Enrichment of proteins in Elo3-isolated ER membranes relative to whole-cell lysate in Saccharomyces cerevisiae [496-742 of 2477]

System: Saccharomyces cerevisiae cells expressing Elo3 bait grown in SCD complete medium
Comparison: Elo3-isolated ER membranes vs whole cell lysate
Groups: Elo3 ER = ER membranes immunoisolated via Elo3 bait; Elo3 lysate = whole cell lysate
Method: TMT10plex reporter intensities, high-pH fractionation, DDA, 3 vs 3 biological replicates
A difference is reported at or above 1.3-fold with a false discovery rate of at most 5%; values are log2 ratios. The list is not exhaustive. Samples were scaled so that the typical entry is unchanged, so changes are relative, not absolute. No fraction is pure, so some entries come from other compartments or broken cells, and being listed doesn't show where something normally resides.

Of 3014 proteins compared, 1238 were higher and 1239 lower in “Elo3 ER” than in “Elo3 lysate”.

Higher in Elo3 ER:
RBD2 Rhomboid-type serine protease 2 [Q12270]; +4.1
LAM1 Membrane-anchored lipid-binding protein LAM1 [P38851]; +4.1
RMD8 Sporulation protein RMD8 [P43620]; +4.1
HEH2 Inner nuclear membrane protein HEH2 [Q03281]; +4.1
LEM3 Phospholipid-transporting ATPase accessory subunit LEM3 [P42838]; +4.1
SEC11 Signal peptidase complex catalytic subunit SEC11 [P15367]; +4.1
TMS1 Membrane protein TMS1 [Q12116]; +4.1
CDC50 Phospholipid-transporting ATPase accessory subunit CDC50 [P25656]; +4.1
PFA4 Palmitoyltransferase PFA4 [Q12006]; +4.1
CSF1 Protein CSF1 [Q12150]; +4.1
OSW7 Outer spore wall protein 7 [P43611]; +4.1
SPT23 Protein SPT23 [P35210]; +4.1
SAC1 Phosphatidylinositol-3-phosphatase SAC1 [P32368]; +4.1
SFT1 Protein transport protein SFT1 [P43682]; +4.1
ERG24 Delta(14)-sterol reductase ERG24 [P32462]; +4.1
FLC2 Flavin carrier protein 2 [P39719]; +4.1
MNN1 Alpha-1,3-mannosyltransferase MNN1 [P39106]; +4.1
YBL086C Uncharacterized protein YBL086C [P38177]; +4.0
CPR8 Peptidyl-prolyl cis-trans isomerase CYP8 [P53728]; +4.0
TPO3 Polyamine transporter 3 [Q06451]; +4.0
VBA1 Vacuolar basic amino acid transporter 1 [Q04301]; +4.0
ERG11 Lanosterol 14-alpha demethylase CYP51 [P10614]; +4.0
ERG9 Squalene synthase ERG9 [P29704]; +4.0
RER1 Protein RER1 [P25560]; +4.0
CUE1 Coupling of ubiquitin conjugation to ER degradation protein 1 [P38428]; +4.0
OCH1 Initiation-specific alpha-1,6-mannosyltransferase [P31755]; +4.0
YCF1 Metal resistance protein YCF1 [P39109]; +4.0
ERG1 Squalene epoxidase ERG1 [P32476]; +4.0
YSP2 Membrane-anchored lipid-binding protein YSP2 [Q06681]; +4.0
EMP46 Protein EMP46 [Q12396]; +4.0
FPS1 Glycerol uptake/efflux facilitator protein [P23900]; +4.0
ECM3 Protein ECM3 [Q99252]; +4.0
PTM1 Membrane protein PTM1 [P32857]; +4.0
LAM4 Membrane-anchored lipid-binding protein LAM4 [P38800]; +4.0
CHS3 Chitin synthase 3 [P29465]; +4.0
CHS2 Chitin synthase 2 [P14180]; +4.0
SEC22 Protein transport protein SEC22 [P22214]; +4.0
MPS2 Monopolar spindle protein 2 [P53159]; +4.0
PEX29 Peroxisomal membrane protein PEX29 [Q03370]; +4.0
YNL320W Uncharacterized membrane protein YNL320W [P42840]; +4.0
ASI3 Probable ERAD-associated E3 ubiquitin-protein ligase ASI1 [P53983]; +4.0
AVT1 Vacuolar amino acid transporter 1 [P47082]; +4.0
TLG1 t-SNARE affecting a late Golgi compartment protein 1 [Q03322]; +4.0
TLG2 t-SNARE affecting a late Golgi compartment protein 2 [Q08144]; +4.0
SPC3 Signal peptidase complex subunit 3 [Q12133]; +4.0
KHA1 K(+)/H(+) antiporter 1 [P40309]; +4.0
GRX6 Monothiol glutaredoxin-6 [Q12438]; +4.0
PFF1 Vacuolar membrane protease [P38244]; +4.0
OST2 Dolichyl-diphosphooligosaccharide--protein glycosyltransferase subunit OST2 [P46964]; +4.0
ALG1 Chitobiosyldiphosphodolichol beta-mannosyltransferase [P16661]; +4.0
FKS1 1,3-beta-glucan synthase component FKS1 [P38631]; +4.0
DRS2 Phospholipid-transporting ATPase DRS2 [P39524]; +4.0
DNF1 Phospholipid-transporting ATPase DNF1 [P32660]; +4.0
CCC2 Copper-transporting ATPase [P38995]; +4.0
CBR1 NADH-cytochrome b5 reductase 1 [P38626]; +4.0
IRE1 Serine/threonine-protein kinase/endoribonuclease IRE1 [P32361]; +4.0
DGA1 Diacylglycerol O-acyltransferase 1 [Q08650]; +4.0
DPP1 Diacylglycerol pyrophosphate phosphatase 1 [Q05521]; +4.0
COT1 Vacuolar zinc transporter COT1 [P32798]; +3.9
HXT7 High-affinity hexose transporter HXT7 [P39004]; +3.9
MNN5 Alpha-1,2-mannosyltransferase MNN5 [P46982]; +3.9
CPR4 Peptidyl-prolyl cis-trans isomerase CPR4 [P25334]; +3.9
FTH1 Iron transporter FTH1 [P38310]; +3.9
KRE2 Glycolipid 2-alpha-mannosyltransferase [P27809]; +3.9
YCR023C Major facilitator superfamily domain-containing protein YCR023C [P25351]; +3.9
TIP20 Protein transport protein TIP20 [P33891]; +3.9
DIP5 Dicarboxylic amino acid permease [P53388]; +3.9
YHR045W Putative uncharacterized protein YHR045W [P38775]; +3.9
HOC1 Putative glycosyltransferase HOC1 [P47124]; +3.9
ERP1 Protein ERP1 [Q05359]; +3.9
IRC22 Increased recombination centers protein 22 [P40006]; +3.9
EMP47 Protein EMP47 [P43555]; +3.9
EMP70 Transmembrane 9 superfamily member 1 [P32802]; +3.9
YLR173W Putative uncharacterized protein YLR173W [Q06247]; +3.9
HFL1 Vacuole membrane protein HFL1 [P36142]; +3.9
HIP1 Histidine permease [P06775]; +3.9
STE24 CAAX prenyl protease 1 [P47154]; +3.9
VCX1 Vacuolar calcium ion transporter [Q99385]; +3.9
MNS1 Endoplasmic reticulum mannosyl-oligosaccharide 1,2-alpha-mannosidase [P32906]; +3.9
SHE10 Outer spore wall assembly protein SHE10 [P53075]; +3.9
LYP1 Lysine-specific permease [P32487]; +3.9
KTR3 Probable mannosyltransferase KTR3 [P38130]; +3.9
YPR098C Uncharacterized mitochondrial outer membrane protein YPR098C [Q06089]; +3.9
SRC1 Inner nuclear membrane protein SRC1 [Q03707]; +3.8
YBT1 ATP-dependent bile acid permease [P32386]; +3.8
PEX17 Peroxisomal membrane protein PEX17 [P40155]; +3.8
DSC3 DSC E3 ubiquitin ligase complex subunit 3 [Q12015]; +3.8
AGP2 General amino acid permease AGP2 [P38090]; +3.8
MNN4 Mannosyltransferase regulator 4 [P36044]; +3.8
MNN2 Alpha-1,2-mannosyltransferase MNN2 [P38069]; +3.8
YOR097C Uncharacterized protein YOR097C [Q12274]; +3.8
GNP1 High-affinity glutamine permease [P48813]; +3.8
VPS62 Vacuolar protein sorting-associated protein 62 [P53285]; +3.8
GMH1 Protein GMH1 [P36125]; +3.8
ESBP6 Uncharacterized transporter ESBP6 [P53918]; +3.8
YIL067C Uncharacterized protein YIL067C [P40514]; +3.8
USA1 U1 SNP1-associating protein 1 [Q03714]; +3.8
KTR1 Alpha-1,2 mannosyltransferase KTR1 [P27810]; +3.8
ATG40 Autophagy-related protein 40 [Q99325]; +3.8
NPP1 Ectonucleotide pyrophosphatase/phosphodiesterase 1 [P25353]; +3.8
DCR2 Phosphatase DCR2 [Q05924]; +3.8
AIM6 Altered inheritance of mitochondria protein 6 [Q07716]; +3.8
ERG26 Sterol-4-alpha-carboxylate 3-dehydrogenase ERG26, decarboxylating [P53199]; +3.8
BAP2 Leu/Val/Ile amino-acid permease [P38084]; +3.8
TNA1 High-affinity nicotinic acid transporter [P53322]; +3.8
DSL1 Protein transport protein DSL1 [P53847]; +3.8
NCR1 NPC intracellular sterol transporter 1-related protein 1 [Q12200]; +3.8
GRX7 Monothiol glutaredoxin-7 [P38068]; +3.8
SLN1 Osmosensing histidine protein kinase SLN1 [P39928]; +3.8
MPS3 Spindle pole body assembly component MPS3 [P47069]; +3.8
SLP1 Uncharacterized protein SLP1 [Q12232]; +3.8
MNN10 Probable alpha-1,6-mannosyltransferase MNN10 [P50108]; +3.8
ENV10 SRP-independent targeting protein 2 [Q99382]; +3.8
KRE6 Beta-glucan synthesis-associated protein KRE6 [P32486]; +3.8
GDA1 Guanosine-diphosphatase [P32621]; +3.8
AKR1 Palmitoyltransferase AKR1 [P39010]; +3.8
ELO2 Fatty acid elongase 2 [P25358]; +3.8
LOA1 Lysophosphatidic acid:oleoyl-CoA acyltransferase 1 [Q06508]; +3.7
DNF2 Phospholipid-transporting ATPase DNF2 [Q12675]; +3.7
DNF3 Probable phospholipid-transporting ATPase DNF3 [Q12674]; +3.7
RMD1 Sporulation protein RMD1 [Q03441]; +3.7
ECM7 Protein ECM7 [Q06200]; +3.7
STB6 Protein STB6 [P36085]; +3.7
YGR026W Uncharacterized membrane protein YGR026W [P53217]; +3.7

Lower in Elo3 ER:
CDC21 Thymidylate synthase [P06785]; -2.4
LPD1 Dihydrolipoyl dehydrogenase, mitochondrial [P09624]; -2.4
HIS6 1-(5-phosphoribosyl)-5-[(5-phosphoribosylamino)methylideneamino] imidazole-4-carboxamide isomerase [P40545]; -2.4
STB3 Protein STB3 [Q12427]; -2.4
HSP26 Heat shock protein 26 [P15992]; -2.4
TUM1 Thiosulfate sulfurtransferase TUM1 [Q08686]; -2.4
ALT1 Alanine aminotransferase, mitochondrial [P52893]; -2.4
HTS1 Histidine--tRNA ligase, mitochondrial [P07263]; -2.4
ILS1 Isoleucine--tRNA ligase, cytoplasmic [P09436]; -2.4
APA1 Protein APA1 [P16550]; -2.4
DOG2 2-deoxyglucose-6-phosphate phosphatase 2 [P38773]; -2.4
RPS27A Small ribosomal subunit protein eS27A [P35997]; -2.4
SVF1 Ceramide-binding protein SVF1 [Q05515]; -2.4
SSE1 Heat shock protein homolog SSE1 [P32589]; -2.4
HSP31 Glutathione-independent glyoxalase HSP31 [Q04432]; -2.4
PYP1 Polyol phosphate phosphatase PYP1 [P53981]; -2.4
ELP2 Elongator complex protein 2 [P42935]; -2.4
SUC2 Invertase 2 [P00724]; -2.4
ENT5 Epsin-5 [Q03769]; -2.4
COQ5 2-methoxy-6-polyprenyl-1,4-benzoquinol methylase, mitochondrial [P49017]; -2.4
LYS9 Saccharopine dehydrogenase [NADP(+), L-glutamate-forming] [P38999]; -2.4
SFA1 S-(hydroxymethyl)glutathione dehydrogenase [P32771]; -2.4
CDC60 Leucine--tRNA ligase, cytoplasmic [P26637]; -2.4
SDS22 Protein phosphatase 1 regulatory subunit SDS22 [P36047]; -2.4
OTU2 OTU domain-containing protein 2 [P38747]; -2.3
RPC17 DNA-directed RNA polymerase III subunit RPC9 [P47076]; -2.3
HPA3 D-amino-acid N-acetyltransferase HPA3 [P39979]; -2.3
ECM1 Shuttling pre-60S factor ECM1 [P39715]; -2.3
RPL6A Large ribosomal subunit protein eL6A [Q02326]; -2.3
ADE3 C-1-tetrahydrofolate synthase, cytoplasmic [P07245]; -2.3
PMI40 Mannose-6-phosphate isomerase [P29952]; -2.3
FUR1 Uracil phosphoribosyltransferase [P18562]; -2.3
DRE2 Fe-S cluster assembly protein DRE2 [P36152]; -2.3
ALD4 Potassium-activated aldehyde dehydrogenase, mitochondrial [P46367]; -2.3
BMH2 Protein BMH2 [P34730]; -2.3
YJR096W Uncharacterized oxidoreductase YJR096W [P47137]; -2.3
PUT2 Delta-1-pyrroline-5-carboxylate dehydrogenase, mitochondrial [P07275]; -2.3
BUD14 Bud site selection protein 14 [P27637]; -2.3
HIS1 ATP phosphoribosyltransferase [P00498]; -2.3
ISN1 IMP-specific 5'-nucleotidase 1 [Q99312]; -2.3
YPR148C Uncharacterized protein YPR148C [Q06523]; -2.3
TYS1 Tyrosine--tRNA ligase, cytoplasmic [P36421]; -2.3
PRE3 Proteasome subunit beta type-1 [P38624]; -2.3
ADE12 Adenylosuccinate synthetase [P80210]; -2.3
CRN1 Coronin-like protein [Q06440]; -2.3
KGD1 2-oxoglutarate dehydrogenase, mitochondrial [P20967]; -2.3
CIC1 Proteasome-interacting protein CIC1 [P38779]; -2.3
SQT1 Ribosome assembly protein SQT1 [P35184]; -2.3
CAF16 CCR4-associated factor 16 [P43569]; -2.3
PDC6 Pyruvate decarboxylase isozyme 3 [P26263]; -2.3
TOA1 Transcription initiation factor IIA large subunit [P32773]; -2.3
ARX1 Probable metalloprotease ARX1 [Q03862]; -2.3
YCR102C Uncharacterized protein YCR102C [P25608]; -2.3
MRT4 Ribosome assembly factor MRT4 [P33201]; -2.3
AIP1 Actin-interacting protein 1 [P46680]; -2.2
AIM41 Altered inheritance of mitochondria protein 41, mitochondrial [Q12032]; -2.2
SSE2 Heat shock protein homolog SSE2 [P32590]; -2.2
TRM8 tRNA (guanine-N(7)-)-methyltransferase [Q12009]; -2.2
HXK2 Hexokinase-2 [P04807]; -2.2
ARG8 Acetylornithine aminotransferase, mitochondrial [P18544]; -2.2
SGN1 RNA-binding protein SGN1 [P40561]; -2.2
WRS1 Tryptophan--tRNA ligase, cytoplasmic [Q12109]; -2.2
MNP1 Large ribosomal subunit protein bL12m [P53163]; -2.2
GCV2 Glycine dehydrogenase (decarboxylating), mitochondrial [P49095]; -2.2
RPS19A Small ribosomal subunit protein eS19A [P07280]; -2.2
RPN9 26S proteasome regulatory subunit RPN9 [Q04062]; -2.2
MDH3 Malate dehydrogenase, peroxisomal [P32419]; -2.2
YNK1 Nucleoside diphosphate kinase [P36010]; -2.2
CKA1 Casein kinase II subunit alpha [P15790]; -2.2
SLK19 Kinetochore protein SLK19 [Q08581]; -2.2
UTP4 U3 small nucleolar RNA-associated protein 4 [Q06679]; -2.2
ASP1 L-asparaginase 1 [P38986]; -2.2
UBA1 Ubiquitin-activating enzyme E1 1 [P22515]; -2.2
HXK1 Hexokinase-1 [P04806]; -2.2
PHO13 4-nitrophenylphosphatase [P19881]; -2.2
DLD2 D-2-hydroxyglutarate--pyruvate transhydrogenase DLD2 [P46681]; -2.2
GPM2 Phosphoglycerate mutase 2 [Q12008]; -2.2
DPS1 Aspartate--tRNA ligase, cytoplasmic [P04802]; -2.2
MAP1 Methionine aminopeptidase 1 [Q01662]; -2.2
KGD2 Dihydrolipoyllysine-residue succinyltransferase component of 2-oxoglutarate dehydrogenase complex, mitochondrial [P19262]; -2.2
CKS1 Cyclin-dependent kinases regulatory subunit [P20486]; -2.2
ILV3 Dihydroxy-acid dehydratase, mitochondrial [P39522]; -2.2
RPL12A Large ribosomal subunit protein uL11A [P0CX53]; -2.2
ERG10 Acetyl-CoA acetyltransferase [P41338]; -2.2
YER156C MYG1 protein YER156C [P40093]; -2.2
YRA1 RNA annealing protein YRA1 [Q12159]; -2.2
CDC31 Cell division control protein 31 [P06704]; -2.2
DIS3 Exosome complex exonuclease DIS3 [Q08162]; -2.2
MUD2 Splicing factor MUD2 [P36084]; -2.2
TFG1 Transcription initiation factor IIF subunit alpha [P41895]; -2.2
ERB1 Ribosome biogenesis protein ERB1 [Q04660]; -2.2
YCR090C UPF0587 protein YCR090C [P25654]; -2.1
SCL1 Proteasome subunit alpha type-1 [P21243]; -2.1
BNA7 Kynurenine formamidase [Q04066]; -2.1
YHI9 Uncharacterized isomerase YHI9 [P38765]; -2.1
DEF1 RNA polymerase II degradation factor 1 [P35732]; -2.1
PUP2 Proteasome subunit alpha type-5 [P32379]; -2.1
GLY1 Low specificity L-threonine aldolase [P37303]; -2.1
NAB2 Nuclear polyadenylated RNA-binding protein NAB2 [P32505]; -2.1
TIF6 Eukaryotic translation initiation factor 6 [Q12522]; -2.1
PNC1 Nicotinamidase [P53184]; -2.1
UBP6 Ubiquitin carboxyl-terminal hydrolase 6 [P43593]; -2.1
MRPS18 Small ribosomal subunit protein uS11m [P42847]; -2.1
SEC13 Protein transport protein SEC13 [Q04491]; -2.1
GLO2 Hydroxyacylglutathione hydrolase, cytoplasmic isozyme [Q05584]; -2.1
YHR020W Putative proline--tRNA ligase YHR020W [P38708]; -2.1
DUS1 tRNA-dihydrouridine(16/17) synthase [NAD(P)(+)] [P53759]; -2.1
TAN1 tRNA acetyltransferase TAN1 [P53072]; -2.1
UTP9 U3 small nucleolar RNA-associated protein 9 [P38882]; -2.1
GRE2 NADPH-dependent methylglyoxal reductase GRE2 [Q12068]; -2.1
NMD3 60S ribosomal export protein NMD3 [P38861]; -2.1
PUS7 Multisubstrate pseudouridine synthase 7 [Q08647]; -2.1
MDG1 Signal transduction protein MDG1 [P53885]; -2.1
KRI1 Protein KRI1 [P42846]; -2.1
ELP4 Elongator complex protein 4 [Q02884]; -2.1
NSR1 Nuclear localization sequence-binding protein [P27476]; -2.1
ATP2 ATP synthase subunit beta, mitochondrial [P00830]; -2.1
HAT2 Histone acetyltransferase type B subunit 2 [P39984]; -2.1
LYS2 L-2-aminoadipate reductase [P07702]; -2.1
RRP43 Exosome complex component RRP43 [P25359]; -2.1
BNI5 Bud neck protein 5 [P53890]; -2.1
MLC1 Myosin light chain 1 [P53141]; -2.1
GCD14 tRNA (adenine(58)-N(1))-methyltransferase catalytic subunit TRM61 [P46959]; -2.1